**CIMIP2B, Ciliary microtubule inner protein 2B, Homo sapiens**

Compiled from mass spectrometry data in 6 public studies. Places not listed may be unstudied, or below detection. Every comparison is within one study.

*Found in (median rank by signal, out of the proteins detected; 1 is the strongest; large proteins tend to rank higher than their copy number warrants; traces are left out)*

- bronchoalveolar lavage fluid — #900 of 4600 (1 study)
- air-liquid interface bronchial epithelial cultures (Homo sapiens with Rhinovirus C) — #920 of 1900 (1 study)
- lung airway cells — #900 of 1500 (1 study)
- small airway — #1600 of 2600 (1 study)
- nasal epithelium ALI culture (Homo sapiens with Severe acute respiratory syndrome coronavirus 2) — #2400 of 4300 (1 study)
- nasal epithelium ALI culture — #2400 of 4300 (1 study)

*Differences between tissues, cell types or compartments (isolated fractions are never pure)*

- laser-microdissected epithelial cells from human fallopian tube lesions and high-grade serous carcinoma | FOXJ1-positive vs FOXJ1-negative epithelium | 2.2× higher (n=25)